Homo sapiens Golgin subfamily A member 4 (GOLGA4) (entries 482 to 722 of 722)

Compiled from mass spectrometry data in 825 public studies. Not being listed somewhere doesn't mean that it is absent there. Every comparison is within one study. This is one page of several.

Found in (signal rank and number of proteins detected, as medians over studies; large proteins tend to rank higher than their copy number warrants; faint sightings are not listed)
  MM.1S cells [no. 3700 of 6400 (4 studies, 760 to 3800)]
  A2780 cells [no. 4000 of 7300 (3 studies, 1700 to 4100)]
  MEG-01 cells [no. 4000 of 7300 (2 studies, 3700 to 4200)]
  colorectal adenoma [no. 3400 of 5200 (2 studies, 3300 to 3500)]
  Mono-Mac-6 cells [no. 3700 of 6000 (1 study)]
  myocardium [no. 3700 of 6000 (1 study)]
  Ewing sarcoma xenograft tumors (Homo sapiens with Mus musculus) [no. 3500 of 5600 (1 study)]
  DU145 cells [no. 3800 of 6200 (2 studies, 3200 to 4300)]
  HL-60 cells [no. 3700 of 5800 (2 studies, 3600 to 3700)]
  vertebra bone marrow [no. 3600 of 5400 (1 study)]
  AML cells [no. 3700 of 5800 (2 studies, 3300 to 4100)]
  iPSC-derived cardiomyocytes [no. 3900 of 6500 (3 studies, 3600 to 4000)]
  vertebra [no. 3700 of 5700 (1 study)]
  RCC4 cells [no. 3900 of 6300 (1 study)]
  blastocyst [no. 3700 of 5800 (1 study)]
  KG-1 cells [no. 3900 of 6000 (1 study)]
  iPSC-derived neurons [no. 4600 of 8100 (3 studies, 1700 to 5400)]
  SD-1 cells [no. 3800 of 5700 (1 study)]
  NB4 cells [no. 3900 of 6000 (1 study)]
  liver metastasis [no. 4300 of 7000 (1 study)]
  Flp-In 293 cells [no. 4500 of 7700 (1 study)]
  KG-1a cells [no. 4000 of 6000 (1 study)]
  SEM cells [no. 4700 of 8100 (1 study)]
  MM6 cells [no. 4000 of 5900 (1 study)]
  pluripotent stem cells [no. 3900 of 5600 (1 study)]
  ME-1 cells [no. 4000 of 5800 (1 study)]
  germinal vesicle oocytes [no. 4100 of 6000 (1 study)]
  hESC-derived organoids [no. 4500 of 7200 (1 study)]
  MOLM-13 cells [no. 4600 of 7600 (2 studies, 3700 to 5500)]
  IMR-90 cells [no. 4600 of 7500 (1 study)]
  SIG-M5 cells [no. 4100 of 5800 (1 study)]
  OCI-AML5 cells [no. 4100 of 5900 (1 study)]
  jejunal mucosa [no. 4300 of 6400 (1 study)]
  MV4-11 cells [no. 4800 of 7700 (2 studies, 4000 to 5600)]
  CD4+ T cells [no. 4800 of 7700 (2 studies, 4200 to 5400)]
  cardiac organoids [no. 4600 of 6600 (1 study)]
  lymphoma cell lines [no. 5500 of 9100 (1 study)]
  QBI-293 cells [no. 4900 of 7000 (1 study)]
  iPSC-derived dopaminergic neurons [no. 5400 of 8800 (1 study)]
  BLM cells [no. 5100 of 7700 (1 study)]
  medulloblastoma [no. 5500 of 8200 (1 study)]
  medulloblastoma tumor [no. 5600 of 8300 (1 study)]
  leukemic stem/progenitor cells [no. 5500 of 7800 (1 study)]

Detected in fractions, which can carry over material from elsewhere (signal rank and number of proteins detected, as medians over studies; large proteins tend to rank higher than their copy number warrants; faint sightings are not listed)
  PC-3 cells, membranes [no. 33 of 4600 (1 study)]
  fibroblasts, organelles [no. 60 of 6700 (1 study)]
  fibroblasts, organelles (Homo sapiens with Murine respirovirus) [no. 64 of 6700 (1 study)]
  Huh7 cells, cytoplasm [no. 71 of 5700 (1 study)]
  fibroblasts, nucleus [no. 220 of 6600 (1 study)]
  fibroblasts, nucleus (Homo sapiens with Murine respirovirus) [no. 230 of 6600 (1 study)]
  K562 cells, lysosomes [no. 200 of 3700 (1 study)]
  fibroblasts, cytosol [no. 280 of 6100 (1 study)]
  HEK293T cells, SEC61b-positive ER membrane vesicles [no. 150 of 1700 (1 study)]
  fibroblasts, cytosol (Homo sapiens with Murine respirovirus) [no. 320 of 5900 (1 study)]
  adipocytes, mitochondria [no. 240 of 2000 (1 study)]
  retinal pigment epithelium, mitochondria-enriched fraction [no. 370 of 4100 (1 study)]
  K562 cells, lysosomal insoluble fraction [no. 360 of 3600 (1 study)]
  glioblastoma cells, mitochondria-associated membranes [no. 950 of 7500 (1 study)]
  A549 cells, early endosomes (Homo sapiens with Influenza A virus) [no. 980 of 7400 (1 study)]
  angular gyrus, sarkosyl-insoluble fraction [no. 720 of 4000 (1 study)]
  HEK293T cells, REEP5-positive ER membrane vesicles [no. 720 of 3700 (1 study)]
  cerebral cortex, sarkosyl-insoluble fraction [no. 530 of 1800 (1 study)]
  PC-3 cells, extracellular vesicles [no. 770 of 3600 (1 study)]
  HEK293T cells, microsomes [no. 1100 of 6400 (1 study)]
  A549 cells, late endosomes (Homo sapiens with Influenza A virus) [no. 1200 of 7200 (1 study)]
  MIA PaCa-2 cells, culture medium [no. 780 of 2600 (1 study)]
  LS1034 cells, culture medium [no. 1200 of 5700 (1 study)]
  K562 cells, NP-40-soluble fraction [no. 1400 of 5400 (1 study)]
  engineered vascular tissue, ECM-enriched extract (guanidine) [no. 1900 of 7800 (1 study)]

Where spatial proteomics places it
  nucleus (UniProt gives cytoplasm and Golgi) [NCI-H1568 cells, NCI-H1975 cells, NCI-H2009 cells, NCI-H727 cells]
  nucleosol (UniProt gives cytoplasm and Golgi) [HCC827 cells, MCF7 cells, NCI-H322 cells]
  golgi apparatus [HEK293 cells, SGBS adipocytes]

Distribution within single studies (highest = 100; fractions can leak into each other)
  central nervous system cancer cell lines 100, thyroid cancer cells 83, esophagus cancer cell lines 74, endometrium cancer cell lines 73, down to haematopoietic and lymphoid cancer cell lines 27
  T47D cells 100, HCC1419 cells 82, MCF7 cells 67, HCC1143 cells 65, down to CAL-51 cells 47
  SUM185PE cells 100, MDA-MB-453 cells 58, HCC1937 cells 50, HCC1599 cells 40, down to HCC2157 cells 21
  foreskin fibroblasts 100, embryoid bodies 42, induced pluripotent stem cells 41
  foreskin fibroblasts 100, embryoid bodies 45, embryonic stem cells 44
  P12-ICHIKAWA cells 100, Jurkat cells 84, KARPAS-45 cells 66, 697 cells 63, down to REH cells 14
  HUVEC 100, iPSC-derived endothelial cells 93, induced pluripotent stem cells 37
  CAL-33 cells 100, Jurkat cells 71, HEK293T cells 65, SK-N-AS cells 35
  RPE1 cells 100, U2OS cells 54, HEK293T cells 54, HCT116 cells 44
  Huh7 cells 100, HuH-6 cells 79, PLC/PRF/5 cells 59, HepG2 cells 58, down to Hep3B cells 23
  SK-MEL-2 cells 100, LPS141 cells 93, MCF7 cells 90, NCI-H1975 cells 77, down to BLM cells 14
  HPAC cells 100, PANC-1 cells 62, AsPC-1 cells 46, Panc 10.05 cells 29, down to SW1990 cells 29
  Huh7 cells 100, Huh-6 cells 79, PLC/PRF/5 cells 59, HepG2 cells 58, down to Hep3B cells 23
  astrocytes 100, GIN28 cells 88, GIN8 cells 4, GIN31 cells 3
  GIN31 cells membranes 100, astrocytes membranes 66, GIN28 cells membranes 43, GIN8 cells membranes 26
  fractions of neural stem cells: cytosol 100, whole 76, nucleus 20
  fractions of HEK293T cells: SEC61b-positive ER membrane vesicles 100, whole 10, microsomes 10

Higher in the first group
  human A431 epidermoid carcinoma cells; gefitinib (48 h) vs untreated, both with BCL6 siRNA: 1.3x (n=3)
  human A549 lung carcinoma cells; PRDX6 knockdown vs control siRNA, both with 4 Gy ionizing radiation: 1.5x (n=3)
  human cerebral organoids derived from stem cells; day 120 vs day 0 of differentiation: 1.3x (n=4)
  cultured human cells; FBL knockdown vs scrambled control, 48 h: 1.4x (n=3)
  cultured human cells; FBL knockdown vs scrambled control, 96 h: 1.7x (n=3)
  cultured human cells; STM METTL3 inhibitor vs DMSO: 1.4x (n=4)
  human HEK293 cells; FLAG-UPF3A overexpression vs wild type: quantified only in UPF3A overexpression (n=4)
  human HEK293T cells; chronic heat stress 39 °C for 4 days vs 37 °C, wild type: 1.7x (n=3)
  human HEK293T cells; chronic heat stress 39 °C for 4 days vs 37 °C, Hsp90α knockout: 1.9x (n=3)
  human HEK293T cells; chronic heat stress 39 °C for 4 days vs 37 °C, Hsp90β knockout: 1.5x (n=3)
  induced hepatocytes differentiated from human iPSCs in culture vs human induced pluripotent stem cells; induced hepatocytes vs iPSCs, both control: 1.9x (n=5)
  H9 human embryonic stem cells differentiating into induced neurons by NGN2 induction; day 2 vs day 0 of neuronal differentiation: 1.3x (n=2)
  human iPSC-derived endothelial cells vs human induced pluripotent stem cells; iPSC-derived endothelial cells (day 21) vs undifferentiated iPSCs: 2.6x (n=3)
  human induced pluripotent stem cells differentiated into keratinocytes in culture; day 17 of differentiation vs day 0: 2.4x (n=5)
  human Ff-I01 iPSCs differentiated into hepatocyte-like cells in 2D culture; day 11 of differentiation vs day 0 iPSCs: 2.1x (n=3)
  human Ff-I01 iPSCs differentiated into hepatocyte-like cells in 2D culture; day 13 of differentiation vs day 0 iPSCs: 3.3x (n=3)
  human Ff-I01 iPSCs differentiated into hepatocyte-like cells in 2D culture; day 17 of differentiation vs day 0 iPSCs: 6x (n=2)
  human Ff-I01 iPSCs differentiated into hepatocyte-like cells in 2D culture; day 21 of differentiation vs day 0 iPSCs: 4.5x (n=3)
  immortalized human KM155C25 skeletal muscle satellite cells; differentiation day 3 (72 h) vs proliferating myoblasts (day -1): 1.3x (n=3)
  immortalized human KM155C25 skeletal muscle satellite cells; differentiation day 4 (96 h) vs proliferating myoblasts (day -1): 1.4x (n=3)
  liver tissue from patients with hepatocellular carcinoma; hepatocellular carcinoma tumor vs adjacent non-tumor tissue: 2.2x (n=124)
  human LNCaP cells grown in charcoal-stripped serum medium; 10 nM R1881 vs ethanol vehicle: 1.7x (n=3)
  human MCF10A cells; TGF-β1 (10 days) vs untreated: 1.4x (n=2)
  human MCF-7 breast cancer cells; FGF2 (24 h) vs control: 1.8x (n=3)
  human MCF-7 breast cancer cells; FGF4 (24 h) vs control: 1.6x (n=3)
  human MCF7 breast cancer cells; STARD7 shRNA knockdown vs control shRNA: 2.1x (n=3)
  human MCF7 breast cancer cells; tamoxifen-resistant (TAMR) vs parental, both serum-starved and unstimulated: 1.8x (n=3)
  in vitro polarized macrophages derived from blood monocytes of healthy donors; M1 polarization (LPS + IFN-gamma) vs M2 polarization (IL-4 + IL-13): 1.7x (n=3)
  primary human myotubes differentiated in culture from skeletal muscle myoblasts in serum-free medium; IGF1 supplementation vs none, day 3 of differentiation: 1.8x (n=4)
  primary human myotubes differentiated in culture from skeletal muscle myoblasts in serum-free medium; IGF1 supplementation vs none, day 10 of differentiation: 1.6x (n=4)
  primary human myotubes differentiated in culture from skeletal muscle myoblasts in serum-free medium; day 10 vs day 1 of differentiation, without IGF1: 1.6x (n=4)
  primary human myotubes differentiated in culture from skeletal muscle myoblasts in serum-free medium; day 10 vs day 1 of differentiation, with IGF1: 1.7x (n=4)
  human pancreatic ductal adenocarcinoma cells; JWJ-01-306 (5 days) vs DMSO: 1.8x (n=3)
  pancreatic cells differentiated in vitro from human embryonic stem cell line HUES8; day 59 duct-like organoids vs day 13 pancreatic progenitors: 1.4x (n=3)
  human PaTu-8902 pancreatic cancer cells; 500 nM brequinar (7 days) vs DMSO: 1.5x (n=3)
  human PaTu-8902 pancreatic cancer cells; 5 uM brequinar (7 days) vs DMSO: 1.6x (n=3)
  human PC3 prostate cancer cells vs human RWPE-1 benign prostate epithelial cells; PC3 prostate cancer cells vs benign RWPE-1 cells, both in MEM: 2.3x (n=3)
  human U-2 OS osteosarcoma cells; CPSF6 knockdown vs non-silencing control, both at 32 °C: 1.9x (n=4)
  human U-2 OS osteosarcoma cells; CPSF6 knockdown vs non-silencing control, both at 39 °C: 2.4x (n=4)
  human VCaP prostate cancer cells after 2 days in hormone-deprived medium; 1 nM R1881 for 28 h vs DMSO: 1.6x (n=3)

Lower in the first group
  human A431 Sac1-degron cells; 5 µM cvxIAA (3 h) vs DMSO (3 h): 1.9x (n=3)
  human A549 lung adenocarcinoma cells pre-treated with interferon alpha; RTCB knockout vs non-targeting control, both pre-treated with interferon alpha: 1.7x (n=4)
  human clear cell renal cell carcinoma (ccRCC) cell line cells; STBD1 siRNA knockdown vs control siRNA: 1.6x (n=3)
  10-week cortical organoids differentiated from human induced pluripotent stem cells vs human induced pluripotent stem cells (UCLiOO017-A-1 line); cortical organoids (IDMA medium) vs undifferentiated iPSCs: 5.1x (n=3)
  mitochondria isolated from human HEK293 cells; YME1L siRNA vs control siRNA, in wild type: 2.1x (n=3)
  human HEK293 wild-type cells; hypoxia (1% O2, 1 week) vs normoxia (21% O2): 1.6x (n=3)
  human HEK293T cells; CerS6-Flag transfection vs empty vector: 1.7x (n=4)
  hepatic progenitor cells (day 9 of differentiation) derived from human embryonic stem cells; HNF4A DNA-binding domain deletion vs wild type, at day 9: 2.1x (n=4)
  immature hepatocytes (day 16 of differentiation) derived from human embryonic stem cells; HNF4A DNA-binding domain deletion vs wild type, at day 16: 1.5x (n=4)
  human induced pluripotent stem cells 201B7 vs human dermal fibroblasts HDF1388 in culture; iPSC 201B7 vs parental dermal fibroblasts: 1.8x (n=3)
  decellularized extracellular matrix deposited by iPSC-derived cardiac fibroblasts; pro-fibrotic conditions (no bFGF, higher seeding density) vs control (bFGF): 2.4x (n=3)
  human JeKo-1 mantle cell lymphoma cells with CRISPR activation; RNF19B activation vs non-targeting control, both after CTL019 CAR-T cells: 2x (n=3)
  human K029A melanoma cells; chronic BRAF-inhibitor resistant vs parental, both DMSO-treated: 1.7x (n=3)
  conditioned medium of immortalized Duchenne muscular dystrophy human myotubes; TGFb1 (20 ng/ml, 5 h) vs untreated, both with control siRNA: 4.1x (n=3)
  human OV231 ovarian cancer cells; wheldone (1 µM, 24 h) vs DMSO: 1.7x (n=3)
  laser-microdissected cells from formalin-fixed prostate tissue of a patient with signet ring cell carcinoma; signet ring carcinoma cells vs non-cancerous epithelial cells: 1.8x (n=3)
  human SW620 colorectal adenocarcinoma cells vs human SW480 colorectal adenocarcinoma cells; SW620 vs SW480 cells: 1.7x (n=3)
  intact dorsal forebrain-enriched telencephalic organoids grown from human H9 embryonic stem cells; day 90 vs day 60: 1.3x (n=3)
  human U-2 OS osteosarcoma cells; 32 °C vs 37 °C in non-silencing control cells: 2.6x (n=4)
  human U-2 OS osteosarcoma cells; 32 °C vs 37 °C in CPSF6 knockdown cells: 2x (n=4)
  chromatin fraction of human U2OS cells; H2O2 (5 min) vs untreated: 2.7x (n=4)
  chromatin fraction of human U2OS cells; H2O2 (20 min) vs untreated: 3.2x (n=4)
  chromatin fraction of human U2OS cells; H2O2 (60 min) vs untreated: 2.8x (n=4)

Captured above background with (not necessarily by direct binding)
  streptavidin pull-downs from human 16HBE bronchial epithelial cells; CAR-BirA BioID vs control construct: quantified only in CAR-BirA (n=4)
  streptavidin pull-downs of biotinylated proteins from CD9-knockout human A549 lung epithelial cells; CD9-TurboID vs cytosolic TurboID, 240 min biotin: 11x (n=3)
  immunoprecipitates from cultured human cells; XRN1 pull-down vs GFP pull-down, mock-infected: quantified only in XRN1 mock (n=2)
  anti-GFP pull-downs from human HCT116 cells; UTP4-GFP pull-down vs control: 2.4x (n=3)
  streptavidin pull-downs of biotinylated proteins from human HEK293 cells; TurboID-CFTR WT pull-down vs non-transfected cells: 78x (n=4)
  streptavidin pull-downs of biotinylated proteins from human Flp-In T-REx 293 cells expressing TurboID fusions; TurboID-TMEM192 vs cytosolic TurboID-NES, both after starvation and replenishment: 5.5x (n=3)
  anti-GFP pull-downs from human HEK293T cells transiently expressing GFP-fusion proteins; GFP-TRIB2 pull-down vs GFP alone: 9.6x (n=3)
  streptavidin pull-downs of biotinylated proteins from human HEK293T cells; APEX2-HspB2 with equimolar HspB3 vs APEX2-NLS control: 2.6x (n=2)
  anti-GFP pull-downs from human HEK293T cells; ALMS1-sfGFP pull-down vs untagged control pull-down: 2.2x (n=7)
  anti-FLAG pull-downs from human HEK293T cells; NUDT5 Y74F-3xFlag pull-down vs untagged control pull-down: 2x (n=3, technical repeats)
  induced regulatory T cells differentiated in culture from human umbilical cord blood CD4+ T cells; anti-HIC1 pull-down vs IgG control pull-down at 24 h: 210x (n=9)
  streptavidin pull-downs of biotinylated proteins from human Jurkat T cells; Kv1.3-TurboID fusion pull-down vs non-TurboID control pull-down: 13x (n=3)
  streptavidin pull-downs of miniTurbo proximity labelling in human KBM7 cells; APH1A-miniTurbo pull-down vs GFP-miniTurbo, both DMSO: 3.5x (n=3)
  streptavidin pull-downs of biotinylated proteins from human MRC-5/hTERT lung fibroblasts expressing TurboID fusions; IFNAR1-TurboID vs Lyn11-GFP-TurboID, no IFN-α2: 7.8x (n=2)
  streptavidin pull-downs of biotinylated proteins from human MRC-5/hTERT lung fibroblasts expressing TurboID fusions; IFNAR1-TurboID vs Lyn11-GFP-TurboID, both with IFN-α2 for 20 min: 7.6x (n=3)
  streptavidin pull-downs of biotinylated proteins from human MRC-5/hTERT lung fibroblasts expressing TurboID fusions; IFNAR1-TurboID vs Lyn11-GFP-TurboID, both with IFN-α2 for 60 min: 5.7x (n=3)
  streptavidin pull-downs from human NB4 promyelocytic leukemia cells differentiated with ATRA for 7 days; BirA-KINDLIN3 vs wild type, both with biotin: quantified only in BirA-KINDLIN3 + biotin (n=3)
  streptavidin pull-downs from a human pancreatic cell line (KP4, Suit-2 or h6c7) expressing BirA* constructs; BirA*-KRasG12V pull-down vs BirA* alone, cells on plastic dishes: quantified only in KRas plastic (n=3)
  streptavidin pull-downs of biotinylated proteins from human RPE1 cells stably expressing mCherry-p62; miniTurbo-mCherry-p62 proximity labelling vs mCherry-p62 without miniTurbo: 2.5x (n=4)
  streptavidin pull-downs of biotinylated proteins from human umbilical vein endothelial cells (HUVEC); Rab27a-APEX2 pull-down vs NES-APEX2 pull-down: 5.6x (n=3)
  streptavidin pull-downs of biotinylated proteins from human umbilical vein endothelial cells (HUVEC); Rab3b-APEX2 pull-down vs NES-APEX2 pull-down: 4.1x (n=3)

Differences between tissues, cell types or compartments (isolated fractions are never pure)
  Homo sapiens; cancer-associated fibroblasts vs cancer cell lines: 2.1x higher (n=3)
  Homo sapiens CD4+ T cells; membrane/organelle fraction vs cytosol, resting cells: 2.7x higher (n=3)
  laser-capture microdissected formalin-fixed lung tissue from humans; epithelium overlying fibroblastic foci vs IPF alveoli: 8.6x lower (n=11)
  laser-capture microdissected formalin-fixed lung tissue from humans; fibroblastic foci vs IPF alveoli: 2.3x lower (n=12)
  Homo sapiens; fibroblasts vs iPSCs: 2.3x higher (n=3)
  Homo sapiens; foreskin fibroblasts vs H9 embryonic stem cells: 2.3x higher (n=3)
  Homo sapiens; foreskin fibroblasts vs HS980 embryonic stem cells: 1.7x higher (n=3)
  Homo sapiens HEK293F cells; nuclear fraction vs cytoplasmic fraction: 2.4x higher (n=4)
  Homo sapiens; HepG2 cells vs PH5CH hepatocytes: 1.5x higher (n=3)
  Homo sapiens; HT-29 cells vs iPSCs: 1.4x higher (n=3)
  Homo sapiens; Huh-7 Lunet hepatoma cells vs HEK293 cells: quantified only in Huh-7 Lunet (n=4)
  Homo sapiens; HUVECs vs iPSCs: 2.6x higher (n=3)
  human neural stem cells; nucleus vs whole cell input: 3.5x lower (n=4)
  human neural stem cells; nucleus vs cytosol: 4.7x lower (n=4)
  Homo sapiens; RKO cells vs iPSCs: 1.6x higher (n=3)

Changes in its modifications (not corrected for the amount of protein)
  S10 phosphorylation (Q13439): human cardiac myocytes (HCM) in culture; 10% serum (10 min) vs untreated: 2x higher (n=4)
  S1543 phosphorylation (Q13439): human RPE-1 retinal pigment epithelial cells; kinase-dead DYRK1A(K188R)-SFB vs wild-type DYRK1A-SFB overexpression: 2.4x lower (n=4)
  S2224 phosphorylation (Q13439): human SW-480 colorectal adenocarcinoma cells; LB-100 (4 µM, 12 h) vs untreated: 1.9x higher (n=4)
  S26 phosphorylation (Q13439): human DLD-1 cells; 10% serum (10 min) vs untreated: 48x higher (n=4)
  S266 phosphorylation (Q13439): differentiated human SGBS adipocytes at day 12; 2 µM rosiglitazone vs solvent control: 3.3x higher (n=4)
  S266 phosphorylation (Q13439): human SW837 colorectal cancer cells; MRTX1257 (72 h) vs DMSO: 1.4x lower (n=4)
  S41 phosphorylation (Q13439): human ACHN kidney cancer cells with RICTOR shRNA vs human ACHN kidney cancer cells with scrambled shRNA; RICTOR shRNA vs scrambled shRNA, both not irradiated: 1.9x lower (n=4)
  S41 phosphorylation (Q13439): human ACHN kidney cancer cells with RICTOR shRNA vs human ACHN kidney cancer cells with scrambled shRNA; RICTOR shRNA vs scrambled shRNA, both after ionizing irradiation: 2.2x lower (n=4)
  S41 phosphorylation (Q13439): human foreskin fibroblast HFF-1 cells; monkeypox virus infection (24 h) vs mock: 1.7x higher (n=5)
  S41 phosphorylation (Q13439): human Jurkat T cells; activation for 6 h vs unstimulated: 1.5x lower (n=3)
  S41 phosphorylation (Q13439): differentiated human SGBS adipocytes at day 12; 2 µM rosiglitazone vs solvent control: 2x higher (n=4)
  S41 phosphorylation (Q13439): differentiated human SGBS adipocytes at day 12 vs human SGBS preadipocytes; differentiated adipocytes (solvent) vs preadipocytes: 1.6x lower (n=4)
  S41 phosphorylation (Q13439): human SH-SY5Y neuroblastoma cells, serum-starved for 4 h; insulin (10 nM, 15 min) vs unstimulated: 1.7x higher (n=5)
  S41 phosphorylation (Q13439): human SH-SY5Y neuroblastoma cells, serum-starved for 4 h; IGF-1 (10 nM, 15 min) vs unstimulated: 1.6x higher (n=6)
  S41 phosphorylation (Q13439): human SH-SY5Y neuroblastoma cells, serum-starved for 4 h; 1Ins analog (10 nM, 15 min) vs unstimulated: 1.7x higher (n=6)
  S41 phosphorylation (Q13439): human T47D breast cancer cells; BYL719-resistant pools vs parental sensitive cells: 15x lower (n=3)
  S71 phosphorylation (Q13439): human 5637 bladder cancer cells; hypoxia and glucose deprivation vs normoxia and glucose-replete: 2.2x higher (n=3)
  S71 phosphorylation (Q13439): FACS-sorted erythroid cells from in vitro differentiation of human CD34+ hematopoietic stem and progenitor cells; orthochromatic stage vs polychromatophilic stage: 2.4x lower (n=4)
  S71 phosphorylation (Q13439): human H1975 lung adenocarcinoma cells; osimertinib-resistant AZR3 vs sensitive parental, both treated with 50 nM osimertinib for 1 h: 1.7x higher (n=3)
  S71 phosphorylation (Q13439): human H1975 lung adenocarcinoma cells; osimertinib-resistant AZR4 vs sensitive parental, both treated with 50 nM osimertinib for 1 h: 1.9x higher (n=3)
  S71 phosphorylation (Q13439): left ventricle myocardium of adult humans; advanced heart failure vs non-failing control: 1.8x higher (n=8)
  S71 phosphorylation (Q13439): human OVCAR5 ovarian cancer cells; cisplatin for 24 h vs untreated, V5 control cells: 2.4x lower (n=4)
  S71 phosphorylation (Q13439): human OVCAR5 ovarian cancer cells; cisplatin for 24 h vs untreated, V5-CT45 cells: 3.2x lower (n=4)
  S71 phosphorylation (Q13439): human OVCAR-8 ovarian cancer cells; brigatinib (2.5 µM, 1 h) vs untreated: 1.6x lower (n=3)
  S71 phosphorylation (Q13439): human OVCAR-8 ovarian cancer cells; brigatinib (2.5 µM, 24 h) vs untreated: 1.5x lower (n=3)
  S71 phosphorylation (Q13439): human retinal pigment epithelial cells; USP7 inhibitor (4 h) vs untreated: 1.7x higher (n=2)
  S71 phosphorylation (Q13439): human RPE1 epithelial cells; DYRK1B-SFB overexpression (doxycycline, 36 h) vs DYRK1B control line: 2.2x higher (n=2)
  S71 phosphorylation (Q13439): human RPE-1 retinal pigment epithelial cells; DYRK1A(WT)-SFB overexpression vs parental: 1.5x higher (n=4)
  S71 phosphorylation (Q13439): human RPE-1 retinal pigment epithelial cells; kinase-dead DYRK1A(K188R)-SFB vs wild-type DYRK1A-SFB overexpression: 1.6x lower (n=4)
  S71 phosphorylation (Q13439): differentiated human SGBS adipocytes at day 12; 2 µM rosiglitazone vs solvent control: quantified only in rosiglitazone (n=4)
  S71 phosphorylation (Q13439): differentiated human SGBS adipocytes at day 12 vs human SGBS preadipocytes; differentiated adipocytes (solvent) vs preadipocytes: quantified only in preadipocytes (n=4)
  S71 phosphorylation (Q13439): human skin-derived mast cells cultured from skin; SCF (30 min) vs untreated: 1.7x lower (n=3)
  S71 phosphorylation (Q13439): human skin-derived mast cells cultured from foreskin tissue; SCF (30 min) vs untreated: 1.7x lower (n=3)
  S74 phosphorylation (Q13439): human BT-474 cells; 10% serum (10 min) vs untreated: 2.5x lower (n=4)
  S78 phosphorylation (Q13439): FACS-sorted erythroid cells from in vitro differentiation of human CD34+ hematopoietic stem and progenitor cells; orthochromatic stage vs polychromatophilic stage: 10x lower (n=4)
  S78 phosphorylation (Q13439): human OVCAR5 ovarian cancer cells; cisplatin for 24 h vs untreated, V5-CT45 cells: 2.7x higher (n=4)
  S78 phosphorylation (Q13439): human OVCAR-8 ovarian cancer cells; brigatinib (2.5 µM, 24 h) vs untreated: 1.7x higher (n=3)
  S78 phosphorylation (Q13439): human PANC-1 pancreatic carcinoma cells; vvDD-IL2 vaccinia virus infection vs mock: 1.7x higher (n=4)
  S78 phosphorylation (Q13439): human pancreatic ductal adenocarcinoma cells; copanlisib (24 h) vs vehicle control (24 h): 3.5x lower (n=3)
  S78 phosphorylation (Q13439): human pancreatic ductal adenocarcinoma cells; copanlisib plus subasumstat (24 h) vs vehicle control (24 h): 3.3x lower (n=3)
  S78 phosphorylation (Q13439): human pluripotent stem cells differentiating into cerebral organoids; 1 day vs 0 min of differentiation: 1.8x lower (n=4)
  S78 phosphorylation (Q13439): human pluripotent stem cells differentiating into cerebral organoids; 8 days vs 0 min of differentiation: 1.5x lower (n=4)
  S78 phosphorylation (Q13439): human U251 glioblastoma cells; 10 µM ALGERNON (72 h) vs untreated: 2.1x higher (n=4)
  S89 phosphorylation (Q13439): human RPE1 epithelial cells; DYRK1B-SFB overexpression (doxycycline, 36 h) vs DYRK1B control line: 1.5x higher (n=2)
  S89 phosphorylation (Q13439): differentiated human SGBS adipocytes at day 12 vs human SGBS preadipocytes; differentiated adipocytes (solvent) vs preadipocytes: 2.9x higher (n=4)
  S89 and/or S92 phosphorylation (Q13439): human 59M ovarian cancer cells; CT45 siRNA vs control siRNA, untreated: 2x higher (n=4)
  S92 phosphorylation (Q13439): human A549 cells; HBSS starvation (1 h) vs fed DMEM: 2x lower (n=6)
  S92 phosphorylation (Q13439): human retinal pigment epithelial cells; USP7 inhibitor (2 h) vs untreated: 1.8x higher (n=3)
  S92 phosphorylation (Q13439): human retinal pigment epithelial cells; USP7 inhibitor (4 h) vs untreated: 3.1x higher (n=2)
  S92 phosphorylation (Q13439): human retinal pigment epithelial cells; okadaic acid vs untreated: 5.7x higher (n=3)
  T2154 phosphorylation (Q13439): human DLD-1 cells; 10% serum (10 min) vs untreated: 1.6x higher (n=4)
  T31 phosphorylation (Q13439): human cardiac myocytes (HCM) in culture; 10% serum (10 min) vs untreated: 85x lower (n=4)
  T39 and/or T50 phosphorylation (Q13439): differentiated human SGBS adipocytes at day 12; 2 µM rosiglitazone vs solvent control: 1.7x lower (n=4)
  T39 and/or T50 phosphorylation (Q13439): differentiated human SGBS adipocytes at day 12 vs human SGBS preadipocytes; differentiated adipocytes (solvent) vs preadipocytes: 1.9x lower (n=4)